Title: Mus musculus RUN and FYVE domain-containing protein 4 (Rufy4) [Q3TYX8]

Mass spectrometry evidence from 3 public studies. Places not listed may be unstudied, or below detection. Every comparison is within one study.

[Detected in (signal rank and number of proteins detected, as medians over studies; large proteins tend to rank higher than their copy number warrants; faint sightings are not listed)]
  osteoclasts | #2400 of 3500 (1 study)
  liver-recruited macrophages | #3000 of 4600 (1 study)
  BV-2 cells | #5300 of 8100 (1 study)